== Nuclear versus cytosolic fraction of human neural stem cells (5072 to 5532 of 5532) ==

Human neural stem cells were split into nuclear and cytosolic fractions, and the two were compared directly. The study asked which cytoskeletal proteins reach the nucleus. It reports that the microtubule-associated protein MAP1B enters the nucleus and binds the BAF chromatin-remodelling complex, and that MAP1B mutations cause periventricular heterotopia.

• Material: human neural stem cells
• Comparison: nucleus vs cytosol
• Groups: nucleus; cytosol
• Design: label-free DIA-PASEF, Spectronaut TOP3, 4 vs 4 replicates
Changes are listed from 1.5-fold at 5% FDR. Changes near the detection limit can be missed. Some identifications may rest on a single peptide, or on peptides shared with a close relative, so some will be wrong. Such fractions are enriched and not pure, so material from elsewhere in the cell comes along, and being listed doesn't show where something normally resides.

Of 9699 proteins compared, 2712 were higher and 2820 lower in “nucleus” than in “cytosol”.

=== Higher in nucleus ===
gene	fold change	consistent replicates
SEMA4B	1.6×	4/4
FYN	1.6×	4/4
MLEC	1.6×	4/4
SEMA4F	1.6×	4/4
HLA-H	1.6×	4/4
HES4	1.6×	4/4
NUP54	1.6×	4/4
PTK7	1.6×	4/4
SPAST	1.6×	4/4
ITGA4	1.6×	3/3
ZCCHC17	1.6×	4/4
LPCAT2	1.6×	4/4
SYT1	1.6×	4/4
GRWD1	1.6×	4/4
MRM2	1.6×	4/4
MYEF2	1.6×	4/4
WDR19	1.6×	4/4
BTBD3	1.6×	3/3
CDC73	1.6×	4/4
ZNF74	1.6×	3/3
DENR	1.6×	4/4
ALG9	1.6×	4/4
RPN2	1.6×	4/4
LPCAT3	1.6×	4/4
SSR4	1.6×	4/4
GABPB1	1.6×	4/4
SPCS3	1.6×	4/4
FEN1	1.6×	4/4
ADCY3	1.6×	4/4
ITFG1	1.6×	4/4
RNF34	1.6×	4/4
PPP1CA	1.6×	4/4
CCDC134	1.6×	4/4
SEC22A	1.6×	4/4
REPIN1	1.6×	4/4
ZMAT4	1.6×	4/4
FAM98A	1.6×	4/4
ABHD17A	1.6×	4/4
ZNF850	1.6×	4/4
SREK1IP1	1.6×	4/4
RRP12	1.6×	4/4
RIT1	1.6×	4/4
ZNF688	1.6×	3/3
XXYLT1	1.6×	4/4
SYVN1	1.6×	4/4
CD63	1.6×	4/4
GIPC1	1.6×	4/4
MYH10	1.6×	4/4
ERGIC3	1.6×	4/4
ZNF260	1.6×	4/4
TMTC3	1.6×	4/4
CPLANE1	1.6×	4/4
CUSTOS	1.6×	4/4
PGAP1	1.6×	4/4
SSH1	1.6×	4/4
SEL1L	1.6×	4/4
TMEM254	1.6×	4/4
RNF138	1.6×	4/4
FN3K	1.6×	4/4
SOX4	1.6×	4/4
CDT1	1.6×	4/4
ZNF579	1.6×	4/4
FADS2	1.6×	4/4
CDK10	1.6×	4/4
SIKE1	1.6×	4/4
MINK1	1.6×	4/4
LRP6	1.6×	4/4
SLC27A1	1.6×	4/4
MXRA8	1.6×	4/4
KCTD1	1.6×	4/4
GPATCH4	1.6×	4/4
ZFP30	1.6×	4/4
RBBP7	1.6×	4/4
GFRA2	1.6×	4/4
NCAM1	1.6×	4/4
DGCR2	1.6×	4/4
DCAF12	1.6×	4/4
GTPBP6	1.6×	4/4
STOM	1.6×	4/4
PPARD	1.6×	4/4
ZDHHC2	1.6×	4/4
ZNF189	1.6×	4/4
PIGQ	1.6×	4/4
RAB11B	1.6×	4/4
USP6NL	1.6×	4/4
ORMDL1	1.6×	4/4
SEC61A1	1.6×	4/4
MBOAT7	1.6×	4/4
KIF27	1.6×	4/4
SNRPA1	1.6×	4/4
ESCO2	1.6×	4/4
NSUN3	1.6×	4/4
SHISAL2B	1.6×	4/4
ZNF483	1.6×	4/4
MTREX	1.6×	4/4
EMC1	1.6×	4/4
TBC1D20	1.6×	4/4
ITGA2	1.6×	4/4
SEC62	1.6×	4/4
SETMAR	1.6×	4/4
SLC29A1	1.6×	4/4
SLC9A6	1.6×	4/4
NOMO2	1.6×	4/4
EFR3A	1.6×	4/4
CCDC59	1.6×	4/4
ALPL	1.6×	4/4
LNX2	1.6×	4/4
FRA10AC1	1.6×	4/4
NOS1AP	1.6×	4/4
EIF1B	1.6×	4/4
HLA-E	1.6×	3/3
DNAJA3	1.6×	4/4
SLITRK4	1.6×	4/4
AUH	1.6×	4/4
SLC16A9	1.6×	4/4
TMEM164	1.6×	4/4
RRP7A	1.6×	4/4
GPBP1	1.6×	4/4
PKP2	1.6×	4/4
GET1	1.5×	4/4
METTL14	1.5×	4/4
PLXNB1	1.5×	4/4
OPRD1	1.5×	3/3
AP2M1	1.5×	4/4
ZNF451	1.5×	4/4
PDIA5	1.5×	4/4
VMA21	1.5×	4/4
PCDH1	1.5×	4/4
PTPRA	1.5×	4/4
PRKRIP1	1.5×	4/4
KLHL3	1.5×	4/4
THAP10	1.5×	4/4
TIMP2	1.5×	4/4
NOMO1	1.5×	4/4
GTF3C4	1.5×	4/4
HOMER3	1.5×	4/4
GTF2H1	1.5×	4/4
TMX1	1.5×	4/4
MANF	1.5×	4/4
GNB1	1.5×	4/4
RBM27	1.5×	4/4
NAT14	1.5×	4/4
TMEM33	1.5×	4/4
CCNY	1.5×	4/4
RUVBL1	1.5×	4/4
ACAT1	1.5×	4/4
PKD2	1.5×	4/4
BYSL	1.5×	4/4
SELENOT	1.5×	4/4
CROCC	1.5×	4/4
ACAD11	1.5×	4/4
ELFN1	1.5×	4/4
OS9	1.5×	4/4
CTNNB1	1.5×	4/4
AUP1	1.5×	4/4
YIPF2	1.5×	4/4
ITGA7	1.5×	4/4
HMOX2	1.5×	4/4
RAP1A	1.5×	4/4
ATP11B	1.5×	4/4
CCDC28A	1.5×	4/4
CSDE1	1.5×	4/4
MAP4K3	1.5×	4/4
DOCK5	1.5×	4/4
ACSL3	1.5×	4/4
ALG12	1.5×	4/4
TMCO1	1.5×	4/4
PSD3	1.5×	4/4
MYO1C	1.5×	4/4
GUF1	1.5×	4/4
TACO1	1.5×	4/4
SLC6A8	1.5×	4/4
PIGW	1.5×	3/3
TMEM120B	1.5×	4/4
OSBPL8	1.5×	4/4
CHPT1	1.5×	4/4
BAHD1	1.5×	4/4
ZMPSTE24	1.5×	4/4
RFC2	1.5×	4/4
GNAI3	1.5×	4/4
SENP6	1.5×	4/4
ODF2	1.5×	4/4
ZNF280B	1.5×	4/4
KCNAB2	1.5×	4/4
LLGL2	1.5×	4/4
RUVBL2	1.5×	4/4
GPR180	1.5×	4/4
ARLN	1.5×	4/4
EP300	1.5×	4/4
ZFP90	1.5×	4/4
AP2A1	1.5×	4/4
SMO	1.5×	4/4
CSNK2A1	1.5×	4/4
RAB29	1.5×	4/4
MDN1	1.5×	4/4
MYO1D	1.5×	4/4
OSBPL5	1.5×	4/4
CIT	1.5×	4/4
ORM1	1.5×	4/4
MCM8	1.5×	4/4
SFXN4	1.5×	4/4
SYPL1	1.5×	4/4
DHX16	1.5×	4/4
BUD23	1.5×	4/4

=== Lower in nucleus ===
gene	fold change	consistent replicates
PLEKHA8	1.7×	4/4
PPP1R1A	1.7×	4/4
SRP54	1.7×	4/4
ARHGAP12	1.7×	4/4
EIF4G2	1.7×	4/4
UPF1	1.7×	4/4
FN3KRP	1.7×	4/4
PPP2R1A	1.7×	4/4
RPS17	1.7×	4/4
ASB6	1.7×	3/3
STK3	1.7×	4/4
ATP6V1F	1.7×	4/4
PIK3C2B	1.7×	4/4
HPS5	1.7×	4/4
MMAB	1.6×	4/4
AMACR	1.6×	2/2
RAB1A	1.6×	4/4
TULP4	1.6×	3/3
MADD	1.6×	4/4
MRPS22	1.6×	4/4
MARCKS	1.6×	4/4
GTPBP10	1.6×	4/4
ASCC2	1.6×	4/4
KLHL13	1.6×	3/3
UBASH3B	1.6×	4/4
GALNT2	1.6×	4/4
SHMT2	1.6×	4/4
NELFB	1.6×	4/4
RPL26	1.6×	4/4
VPS37C	1.6×	4/4
TLE3	1.6×	4/4
KCTD17	1.6×	4/4
KLHL5	1.6×	4/4
ANKRD13A	1.6×	4/4
RIOK1	1.6×	4/4
GMEB2	1.6×	4/4
WASHC2C	1.6×	3/3
ANKRD54	1.6×	4/4
BIRC2	1.6×	4/4
CDV3	1.6×	4/4
GRIP1	1.6×	4/4
PPM1H	1.6×	4/4
PLOD2	1.6×	4/4
TRMT112	1.6×	4/4
PELI2	1.6×	4/4
GMEB1	1.6×	4/4
RAB36	1.6×	4/4
CRYZL1	1.6×	4/4
COPS2	1.6×	4/4
CCNE1	1.6×	4/4
REV3L	1.6×	4/4
STK25	1.6×	4/4
FAM83H	1.6×	4/4
CHST14	1.6×	4/4
POC5	1.6×	4/4
MED31	1.6×	4/4
CFDP1	1.6×	4/4
TSFM	1.6×	4/4
DDX20	1.6×	4/4
SDHA	1.6×	4/4
ARPP19	1.6×	4/4
DENND1A	1.6×	4/4
RNF213	1.6×	4/4
PRKCG	1.6×	4/4
SMAD2	1.6×	4/4
BOLA2	1.6×	4/4
ABCE1	1.6×	4/4
TARBP2	1.6×	4/4
GTF2F2	1.6×	4/4
HSPA12A	1.6×	4/4
SNX15	1.6×	4/4
ZNF574	1.6×	4/4
LRR1	1.6×	4/4
PDHB	1.6×	4/4
UQCC4	1.6×	4/4
ARMC1	1.6×	4/4
MRPS7	1.6×	4/4
ASPM	1.6×	4/4
RPL5	1.6×	4/4
NMT2	1.6×	4/4
RPL23A	1.6×	4/4
KIAA0930	1.6×	4/4
LAMTOR2	1.6×	4/4
WWC2	1.6×	4/4
VPS11	1.6×	4/4
HSF1	1.6×	4/4
MICAL1	1.6×	4/4
MFSD8	1.6×	4/4
FANCA	1.6×	4/4
KRT8	1.6×	4/4
ERCC5	1.6×	4/4
ABCA2	1.6×	4/4
COX6C	1.6×	4/4
RNASEH2A	1.6×	4/4
NPLOC4	1.6×	4/4
RAB4B	1.6×	4/4
PRMT3	1.6×	4/4
IFT88	1.6×	4/4
MAPK7	1.6×	4/4
ABCF3	1.6×	4/4
GSK3A	1.6×	4/4
TTF1	1.6×	4/4
NDOR1	1.6×	3/3
HAUS5	1.6×	4/4
FEZ2	1.6×	4/4
MAPK1	1.6×	4/4
LANCL1	1.6×	4/4
NCOA1	1.6×	4/4
PDRG1	1.6×	4/4
CEP192	1.6×	4/4
EIF4E2	1.6×	4/4
TMEM165	1.6×	4/4
SPICE1	1.6×	4/4
NTMT1	1.6×	4/4
MRPL47	1.6×	4/4
MIF4GD	1.6×	4/4
DIS3L2	1.6×	4/4
FANCB	1.6×	4/4
TRMU	1.6×	4/4
ZNF358	1.6×	4/4
MRPS31	1.6×	4/4
RNF40	1.6×	4/4
PIH1D1	1.6×	4/4
RPL36	1.6×	4/4
IFT46	1.6×	4/4
CEP250	1.6×	4/4
ROCK2	1.6×	4/4
RPL10A	1.6×	4/4
FSCN1	1.6×	4/4
PDCD10	1.6×	4/4
CA8	1.6×	3/3
PTCD3	1.6×	4/4
GMIP	1.6×	4/4
KIF13A	1.6×	4/4
MED8	1.6×	4/4
STRAP	1.6×	4/4
GABARAPL2	1.6×	4/4
TBCK	1.6×	4/4
REEP6	1.6×	4/4
PRIM2	1.6×	4/4
DBNL	1.6×	4/4
KIF1C	1.6×	4/4
MOV10	1.6×	4/4
UNC45A	1.6×	4/4
SLC30A7	1.6×	4/4
ZW10	1.6×	4/4
MRPS27	1.6×	4/4
PLEKHA1	1.6×	4/4
ABHD10	1.6×	4/4
BORCS7	1.6×	3/3
MTMR6	1.6×	4/4
NBAS	1.6×	4/4
BCKDHA	1.6×	4/4
CHTF8	1.6×	4/4
OFD1	1.6×	4/4
FAM161A	1.6×	4/4
FAM234B	1.6×	4/4
SNAPC3	1.6×	4/4
IRF2BP2	1.6×	4/4
TRIM56	1.6×	4/4
YTHDF3	1.6×	4/4
UBA52	1.6×	4/4
TMEM70	1.6×	4/4
TK2	1.6×	2/2
STRIP2	1.6×	4/4
MKRN1	1.6×	4/4
KIF16B	1.6×	4/4
PRMT1	1.6×	4/4
SESN3	1.6×	4/4
GEMIN7	1.6×	4/4
ELMO2	1.6×	4/4
NISCH	1.6×	4/4
HEATR5A	1.6×	4/4
C1orf159	1.6×	4/4
UQCRC1	1.6×	4/4
PCYT1A	1.6×	4/4
CUL7	1.6×	4/4
CNOT2	1.6×	4/4
FECH	1.6×	4/4
GEMIN5	1.6×	4/4
NCKIPSD	1.6×	4/4
RWDD1	1.6×	4/4
UBE2W	1.6×	4/4
WRAP73	1.6×	4/4
EPS15	1.6×	4/4
OGFR	1.6×	4/4
LYRM4	1.6×	4/4
TIMM8A	1.6×	4/4
TSPAN3	1.6×	4/4
CMTR2	1.6×	2/2
PAN3	1.6×	4/4
TSR1	1.6×	4/4
MTHFD2	1.6×	4/4
NDUFA11	1.6×	4/4
TPPP3	1.6×	4/4
KPNA6	1.6×	4/4
RAD51C	1.5×	3/3
TSEN54	1.5×	4/4
HECTD1	1.5×	4/4
SLC4A1AP	1.5×	4/4
FHOD1	1.5×	4/4
MRPL41	1.5×	4/4
SELENOF	1.5×	4/4
SNF8	1.5×	4/4
SFT2D3	1.5×	4/4
TTLL4	1.5×	4/4
MRPS6	1.5×	4/4
SPRYD7	1.5×	4/4
TSEN34	1.5×	4/4
ERCC2	1.5×	4/4
SIAE	1.5×	4/4
C11orf98	1.5×	4/4
ZFPL1	1.5×	4/4
MEF2A	1.5×	4/4
TXNIP	1.5×	4/4
AGO1	1.5×	4/4
PTPRF	1.5×	4/4
MAPDA	1.5×	3/3
DROSHA	1.5×	4/4
TUBA8	1.5×	4/4
MLF2	1.5×	4/4
WDR1	1.5×	4/4
MEMO1	1.5×	4/4
NECAP2	1.5×	4/4
PEX19	1.5×	4/4
RPS12	1.5×	4/4
NOPCHAP1	1.5×	4/4
PRR14L	1.5×	4/4
EGLN1	1.5×	4/4
GALNT12	1.5×	4/4
ZNF20	1.5×	4/4
RPL34	1.5×	4/4
TNFAIP8L1	1.5×	4/4
VPS51	1.5×	4/4
PIK3CA	1.5×	4/4
MRPS33	1.5×	4/4
BTN2A1	1.5×	4/4
DSTYK	1.5×	3/3
JTB	1.5×	4/4
KLHDC3	1.5×	4/4
FASTKD2	1.5×	4/4
USP19	1.5×	4/4
MRPL22	1.5×	4/4
ZNF263	1.5×	4/4
RABIF	1.5×	2/2
VWA8	1.5×	4/4
TSR2	1.5×	4/4
IGSF8	1.5×	4/4
WAC	1.5×	4/4
COQ7	1.5×	4/4
LRRFIP1	1.5×	4/4
ZDHHC7	1.5×	4/4
PDCD6	1.5×	4/4
UBXN6	1.5×	4/4
MTNAP1	1.5×	4/4
PHAX	1.5×	4/4
EPS15L1	1.5×	4/4